## RPL34 (Large ribosomal subunit protein eL34) in Homo sapiens (entries 1 to 285 of 1143)

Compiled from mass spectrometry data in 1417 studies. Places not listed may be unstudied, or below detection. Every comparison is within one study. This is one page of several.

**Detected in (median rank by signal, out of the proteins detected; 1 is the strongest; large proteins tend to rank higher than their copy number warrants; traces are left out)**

- SEM cells	#27 of 8100 (1 study)
- telencephalic organoids	#46 of 5900 (1 study)
- BLM cells	#65 of 7700 (1 study)
- KM12C cells	#69 of 6800 (1 study)
- SK-MEL-147 cells	#75 of 8000 (1 study)
- KM12SM cells	#78 of 6700 (1 study)
- rectal cancer	#63 of 4000 (1 study)
- QBI-293 cells	#97 of 7000 (1 study)
- kidney endothelial cells	#110 of 8500 (1 study)
- brain endothelial cells	#120 of 8500 (1 study)
- MD55A3 cells	#120 of 7700 (1 study)
- neural progenitor cells	#120 of 6500 (4 studies, 73 to 470)
- lung endothelial cells	#140 of 8500 (1 study)
- imBMEP-A cells	#90 of 3500 (1 study)
- BEAS-2B cells	#110 of 5100 (2 studies, 89 to 130)
- SK-MEL-2 cells	#130 of 6600 (1 study)
- blood outgrowth endothelial cells	#150 of 8300 (1 study)
- trophectoderm-like cells	#160 of 8600 (1 study)
- hematopoietic stem cells	#100 of 3500 (1 study)
- liver endothelial cells	#160 of 8400 (1 study)
- lymphoma cell lines	#170 of 9100 (1 study)
- VL-17A cells	#140 of 6100 (1 study)
- RCC4 cells	#140 of 6300 (1 study)
- microglia	#160 of 7200 (1 study)
- Merkel cell carcinoma xenograft tumor (Homo sapiens with Mus musculus)	#200 of 11000 (1 study)
- double-positive cells	#150 of 5800 (1 study)
- endothelial colony forming cells	#180 of 8300 (1 study)
- ES-2 cells	#150 of 4800 (1 study)
- neurons	#160 of 5800 (1 study)
- Flp-In 293 cells	#190 of 7700 (1 study)
- CHLA-266 cells	#120 of 2700 (1 study)
- LPS141 cells	#180 of 6600 (1 study)
- iPSC-derived midbrain progenitor cells	#180 of 6700 (1 study)
- 143B cells	#160 of 4500 (1 study)
- HT-1080 cells	#160 of 5000 (5 studies, 120 to 570)
- KCNR cells	#220 of 8700 (1 study)
- mobilized peripheral blood CD34+ cells	#220 of 8300 (1 study)
- EGI-1 cells	#180 of 5800 (1 study)
- A2780 cells	#200 of 7300 (3 studies, 170 to 200)
- cardiac endothelial cells	#220 of 8400 (1 study)
- NCI-H23 cells	#190 of 5400 (2 studies, 120 to 250)
- aortic endothelial cells	#200 of 6100 (2 studies, 130 to 270)
- leukemic stem/progenitor cells	#230 of 7800 (1 study)
- NCI-H2030 cells	#200 of 5600 (2 studies, 140 to 260)
- HEL cells	#200 of 5500 (1 study)
- SiHa cells (Homo sapiens with Human papillomavirus type 16)	#170 of 3900 (1 study)
- NIH:OVCAR-3 cells	#190 of 4900 (1 study)
- B-ALL cells	#120 of 1800 (1 study)
- 293T cells (Homo sapiens with Severe acute respiratory syndrome coronavirus 2)	#240 of 7600 (1 study)
- IGROV1 cells	#200 of 5200 (1 study)
- LN-18 cells	#130 of 2300 (1 study)
- Purkinje cells	#170 of 3400 (1 study)
- choroid plexus organoids	#230 of 6300 (1 study)
- IMR-90 cells	#250 of 7500 (1 study)
- DU145 cells	#240 of 6200 (2 studies, 200 to 270)
- limbal epithelial stem cells	#200 of 4100 (1 study)
- HPNE cells	#220 of 4900 (1 study)
- WM239A cells	#270 of 7200 (1 study)
- H1299 cells	#280 of 7300 (3 studies, 140 to 530)
- MV4-11 cells	#260 of 6300 (6 studies, 53 to 840)
- A431 cells	#260 of 6200 (4 studies, 110 to 560)
- HT-29 cells	#280 of 7100 (6 studies, 120 to 810)
- OPM-2 cells	#300 of 8100 (1 study)
- SCC-25 cells	#190 of 3300 (1 study)
- LP-1 cells	#300 of 8100 (1 study)
- medulloblastoma	#310 of 8200 (1 study)
- lung adenocarcinoma cells	#260 of 5600 (3 studies, 210 to 370)
- HEK293A cells	#230 of 4400 (1 study)
- KM12L4a cells	#260 of 5600 (1 study)
- melanoma tumor	#180 of 2700 (1 study)
- SW620 cells	#280 of 6500 (5 studies, 81 to 520)
- OCI cells	#190 of 2900 (1 study)
- medulloblastoma tumor	#320 of 8300 (1 study)
- MAST109 cells	#340 of 8700 (1 study)
- skin organoid epidermis	#310 of 7100 (1 study)
- stratum corneum	#220 of 3500 (1 study)
- JeKo-1 cells	#280 of 5500 (1 study)
- RD cells	#320 of 7700 (2 studies, 230 to 420)
- UM-UC-3 cells	#270 of 5200 (1 study)
- AGS cells	#270 of 5300 (3 studies, 260 to 320)
- urothelial cells	#320 of 7500 (1 study)
- OVSAHO cells	#260 of 5000 (1 study)
- Calu-3 cells	#320 of 7400 (2 studies, 210 to 440)
- LS180 cells	#400 of 11000 (1 study)
- HSC-6 cells	#220 of 3200 (1 study)
- HEK293 Flp-In cells	#350 of 8400 (1 study)
- intermediate monocytes	#240 of 4100 (1 study)
- skin dermal-epidermal junction	#120 of 920 (1 study)
- differentiated neural progenitor cells	#300 of 5900 (1 study)
- AC16 cells	#310 of 6500 (2 studies, 310 to 320)
- T-ALL cells	#340 of 7500 (1 study)
- U1 cells (Homo sapiens with Human immunodeficiency virus 1)	#310 of 6400 (1 study)
- LNCaP AI cells	#320 of 6700 (1 study)
- PSN1 cells	#370 of 8900 (1 study)
- CD8+ CAR-T cells	#320 of 6400 (1 study)
- gastric cancer cell lines	#340 of 7500 (1 study)
- CHME3 cells	#240 of 3800 (1 study)
- renal proximal tubular epithelial cells	#350 of 7500 (1 study)
- A549-ACE2 cells (Homo sapiens with Severe acute respiratory syndrome-related coronavirus)	#300 of 5700 (1 study)
- SIG-M5 cells	#310 of 5800 (1 study)
- cholangiocytes	#350 of 7500 (1 study)
- urothelial cells (Homo sapiens with BK polyomavirus)	#350 of 7500 (1 study)
- renal proximal tubular epithelial cells (Homo sapiens with BK polyomavirus)	#350 of 7500 (1 study)
- BJ-5ta cells	#320 of 6400 (1 study)
- iPSC-derived dopaminergic neurons	#380 of 8800 (1 study)
- pluripotent stem cells	#310 of 5600 (1 study)
- umbilical vein endothelial cells	#300 of 5400 (5 studies, 140 to 770)
- SK-HEP-1 cells	#250 of 3600 (1 study)
- low-grade serous ovarian carcinoma cell lines	#300 of 5500 (1 study)
- H9 embryonic stem cells	#280 of 4600 (1 study)
- tumor pericytes	#310 of 5600 (1 study)
- melanoma	#360 of 7300 (3 studies, 160 to 940)
- SW1463 cells	#390 of 8600 (1 study)
- CHP-212 cells	#180 of 1900 (1 study)
- pancreatic tumor	#380 of 8200 (2 studies, 290 to 480)
- HAP1 cells	#360 of 7000 (12 studies, middle half 160 to 700)
- colon goblet cells	#350 of 6800 (1 study)
- Huh7 xenograft tumor (Homo sapiens with Mus musculus)	#280 of 4400 (1 study)
- Huh7 cells	#350 of 6500 (14 studies, middle half 210 to 480)
- HFFF2 cells (Homo sapiens with Human betaherpesvirus 5)	#360 of 6800 (1 study)
- MelJuSo cells	#310 of 5000 (2 studies, 170 to 460)
- SW480 cells	#360 of 6500 (9 studies, middle half 160 to 510)
- 293T cells	#330 of 5400 (2 studies, 240 to 420)
- Huh7 cells (Homo sapiens with Zika virus)	#190 of 1800 (1 study)
- prostate cancer organoids	#380 of 7100 (1 study)
- HPAF-II cells	#320 of 4900 (1 study)
- CD4+ CAR-T cells	#320 of 5100 (1 study)
- H1792 cells	#250 of 2900 (1 study)
- OCI-AML3 cells	#300 of 4300 (3 studies, 210 to 450)
- Ishikawa cells	#340 of 5400 (2 studies, 260 to 410)
- embryonic stem cells	#390 of 7100 (6 studies, 220 to 1100)
- A375 cells	#350 of 5600 (16 studies, middle half 270 to 910)
- pancreatic islets	#320 of 4700 (3 studies, 210 to 840)
- brain organoids (Homo sapiens with Oropouche virus)	#340 of 5200 (1 study)
- K562 cells	#360 of 5900 (19 studies, middle half 220 to 830)
- VCaP cells	#370 of 6300 (2 studies, 180 to 570)
- OCI-AML2 cells	#340 of 5200 (2 studies, 320 to 360)
- MIA PaCa-2 cells	#340 of 5100 (13 studies, middle half 300 to 680)
- Jurkat cells	#360 of 5600 (19 studies, middle half 180 to 600)
- OKF6/TERT1 cells	#310 of 4100 (1 study)
- AMO-1 cells	#300 of 3900 (2 studies, 170 to 430)
- SK-MEL-28 cells	#400 of 7000 (2 studies, 270 to 540)
- CaOV3 cells	#340 of 5000 (1 study)
- induced pluripotent stem cells	#400 of 7000 (20 studies, middle half 260 to 970)
- KURAMOCHI cells	#350 of 5100 (1 study)
- MEG-01 cells	#420 of 7300 (2 studies, 280 to 560)
- luminal progenitor cells	#380 of 5800 (1 study)
- DAOY cells	#380 of 5900 (2 studies, 350 to 420)
- Mast97 cells	#460 of 8700 (1 study)
- T-REx-293 cells	#420 of 7100 (2 studies, 320 to 520)
- LS174T cells	#340 of 4700 (2 studies, 180 to 510)
- T cells	#320 of 4000 (7 studies, 140 to 700)
- esophageal epithelium	#250 of 2500 (1 study)
- SK-N-BE(2)-C cells	#340 of 4700 (1 study)
- SCC61 cells	#290 of 3300 (1 study)
- oral squamous cell carcinoma	#340 of 4600 (1 study)
- ovarian carcinoma	#340 of 4400 (1 study)
- exocrine pancreas parenchyma	#250 of 2500 (1 study)
- CD4+ T cells	#450 of 7700 (3 studies, 420 to 710)
- proximal colon	#200 of 1600 (1 study)
- gastric tumor tissue immune cells	#210 of 1600 (1 study)
- mesenchymal stem cells	#370 of 5100 (4 studies, 100 to 650)
- SH-SY5Y cells	#430 of 7100 (15 studies, middle half 320 to 530)
- iPSC-derived cardiac cells	#430 of 6800 (1 study)
- MCF10A cells	#300 of 3400 (11 studies, middle half 220 to 550)
- KG-1 cells	#400 of 6000 (1 study)
- distal colon	#200 of 1600 (1 study)
- SD-1 cells	#390 of 5700 (1 study)
- Ramos cells	#380 of 5400 (4 studies, 93 to 900)
- HEK293 cells	#390 of 5500 (49 studies, middle half 230 to 480)
- glioma stem cells	#440 of 7000 (3 studies, 110 to 670)
- colorectal adenoma	#380 of 5200 (2 studies, 290 to 480)
- SK-N-BE(2) cells	#430 of 6600 (2 studies, 98 to 770)
- HEL92.1.7 cells	#410 of 5800 (1 study)
- epithelial cells	#290 of 2900 (1 study)
- liver metastasis	#450 of 7000 (1 study)
- RPE1 cells	#300 of 3000 (5 studies, 160 to 920)
- breast tumor	#360 of 4400 (6 studies, 160 to 720)
- LGG275 astrocytoma cells	#400 of 5300 (1 study)
- A549 cells (Homo sapiens with Influenza A virus)	#460 of 7100 (4 studies, 150 to 740)
- HMEC-1 cells	#320 of 3300 (1 study)
- KM12 cells	#410 of 5500 (2 studies, 240 to 570)
- intervertebral disc (Homo sapiens with Mycobacterium tuberculosis)	#200 of 1400 (1 study)
- dermal fibroblasts	#410 of 5700 (9 studies, middle half 280 to 690)
- H460 cells	#380 of 4800 (2 studies, 210 to 550)
- amniotic fluid cells	#290 of 2700 (1 study)
- cytotrophoblast progenitor cells	#300 of 2900 (1 study)
- Panc 10.05 cells	#410 of 5500 (1 study)
- pericytes	#450 of 6500 (1 study)
- Huh7 cells (Homo sapiens with Poliovirus)	#230 of 1800 (1 study)
- HFFF2 cells	#450 of 6700 (1 study)
- hESC-derived organoids	#470 of 7200 (1 study)
- HCT-15 cells	#430 of 5900 (2 studies, 100 to 750)
- epidermis	#240 of 1900 (3 studies, 220 to 700)
- U-937 cells	#390 of 4900 (7 studies, 170 to 970)
- articular chondrocytes	#480 of 7200 (1 study)
- T2 cells	#390 of 4700 (1 study)
- fibroblasts	#430 of 5700 (6 studies, 110 to 1200)
- triple-negative breast cancer cells	#270 of 2300 (1 study)
- MOLM-13 cells	#500 of 7600 (2 studies, 420 to 570)
- exocrine pancreas	#430 of 5800 (2 studies, 180 to 680)
- bile duct	#170 of 880 (1 study)
- iPSC-derived midbrain dopaminergic neurons	#470 of 6800 (2 studies, 160 to 780)
- JSQ-3 cells	#330 of 3300 (1 study)
- pancreas	#340 of 3600 (6 studies, 260 to 1600)
- CuFi-5 cells	#350 of 3700 (1 study)
- UT-7 cells	#440 of 5900 (1 study)
- skin tumor	#470 of 6500 (1 study)
- PLB-985 cells	#450 of 5900 (1 study)
- MM.1S cells	#440 of 5600 (8 studies, middle half 370 to 600)
- H441 cells	#510 of 7600 (3 studies, 240 to 610)
- SNU-387 cells	#470 of 6300 (2 studies, 150 to 780)
- HUVEC	#470 of 6300 (6 studies, 170 to 2300)
- H226 cells	#330 of 3100 (1 study)
- SK-N-SH cells (Homo sapiens with Japanese encephalitis virus)	#340 of 3200 (1 study)
- gingival epithelial cells	#200 of 1100 (1 study)
- cultured cancer cells	#540 of 8300 (1 study)
- pelvis bone marrow	#440 of 5500 (1 study)
- nasal epithelium ALI culture (Homo sapiens with Severe acute respiratory syndrome coronavirus 2)	#390 of 4300 (1 study)
- iPSC-derived cardioids	#410 of 4600 (1 study)
- SUP-T1 cells	#310 of 2700 (2 studies, 200 to 430)
- nasal epithelium ALI culture	#400 of 4300 (1 study)
- hTERT RPE-1 cells	#510 of 7100 (3 studies, 210 to 1400)
- ascending colon	#290 of 2300 (1 study)
- OCI-AML5 cells	#470 of 5900 (1 study)
- A549-ACE2 cells	#460 of 5700 (3 studies, 310 to 1200)
- SK-N-SH cells (Homo sapiens with West Nile virus)	#340 of 3200 (1 study)
- vertebra	#460 of 5700 (1 study)
- SKM-1 cells	#470 of 6000 (1 study)
- Calu-3 cells (Homo sapiens with Severe acute respiratory syndrome coronavirus 2)	#530 of 7400 (4 studies, 230 to 960)
- adipose-derived stem cells	#340 of 3100 (1 study)
- Mono-Mac-6 cells	#480 of 6000 (1 study)
- pancreatic cancer cells	#490 of 6300 (3 studies, 140 to 1100)
- N/TERT-1 keratinocytes	#510 of 6900 (1 study)
- OMM2.5 cells	#360 of 3400 (1 study)
- SK-N-SH cells	#360 of 3300 (1 study)
- HepG2 cells	#470 of 5700 (20 studies, middle half 200 to 950)
- SK-BR-3 cells	#460 of 5600 (3 studies, 190 to 1600)
- iPSC-derived astrocytes	#510 of 6800 (4 studies, 210 to 1200)
- 1321N1 cells	#650 of 11000 (1 study)
- regulatory T cells	#350 of 3100 (1 study)
- ovarian tumor	#540 of 7300 (3 studies, 220 to 980)
- mesangial cells	#520 of 6800 (1 study)
- EOL-1 cells	#490 of 5900 (1 study)
- THP-1 cells (Homo sapiens with Semliki Forest virus)	#450 of 4900 (1 study)
- EA.hy926 cells	#570 of 7900 (2 studies, 140 to 990)
- iPSC-derived astrocytes (Homo sapiens with JC polyomavirus)	#560 of 7600 (1 study)
- MUTZ-3 cells	#420 of 4200 (1 study)
- kidney tubular epithelial cells	#620 of 9200 (1 study)
- bronchial epithelial cells	#400 of 3700 (3 studies, 240 to 1200)
- SaOS-2 cells	#480 of 5400 (2 studies, 120 to 840)
- prostate cancer cells	#440 of 4500 (4 studies, 97 to 870)
- HFFF-TERT fibroblasts (Homo sapiens with Vaccinia virus)	#540 of 6900 (2 studies, 510 to 570)
- Panc-1 cells	#490 of 5600 (8 studies, middle half 230 to 910)
- SK-OV-3 cells	#430 of 4400 (4 studies, 270 to 940)
- RS4;11 cells	#500 of 5800 (1 study)
- embryoid bodies	#560 of 7200 (1 study)
- MDA-MB-231 cells	#430 of 4200 (39 studies, middle half 280 to 920)
- PL-21 cells	#500 of 5700 (1 study)
- jejunal enteroids	#550 of 6700 (1 study)
- A549 cells	#530 of 6200 (30 studies, middle half 360 to 820)
- neural stem cells	#620 of 8400 (2 studies, 280 to 950)
- A549-ACE2 cells (Homo sapiens with Severe acute respiratory syndrome coronavirus 2)	#510 of 5700 (3 studies, 310 to 1300)
- HEK293T cells	#480 of 4900 (43 studies, middle half 330 to 700)
- OECM-1 cells	#560 of 6700 (1 study)
- HLE-B3 cells	#460 of 4600 (1 study)
- MCF7 cells	#460 of 4600 (31 studies, middle half 300 to 1100)
- valve interstitial cells	#600 of 7600 (1 study)
- induced hepatocytes	#530 of 5900 (1 study)
- NB1 cells	#630 of 8300 (2 studies, 320 to 940)
- conventional CD4+ T cells	#380 of 3000 (1 study)
- THP-1 cells	#490 of 5000 (16 studies, middle half 340 to 900)
- T24 cells	#460 of 4400 (4 studies, 130 to 740)
- MM6 cells	#530 of 5900 (1 study)
- HMy2.C1R cells	#610 of 7700 (1 study)
- KG-1a cells	#540 of 6000 (1 study)
- GP2d cells	#550 of 6200 (1 study)
- CD3+ T cells	#390 of 3100 (1 study)
- cartilage chondrocytes	#390 of 3100 (1 study)
- CD34+ hematopoietic stem/progenitor cells	#580 of 7000 (1 study)
- DLD-1 cells	#450 of 4200 (8 studies, middle half 390 to 510)
- gingival fibroblasts (Homo sapiens with Human alphaherpesvirus 1)	#500 of 5200 (1 study)
- carotid atherosclerotic plaque	#470 of 4400 (1 study)
- HFFF-TERT fibroblasts	#580 of 6900 (2 studies, 570 to 600)
- LUHMES cells	#480 of 4700 (2 studies, 210 to 760)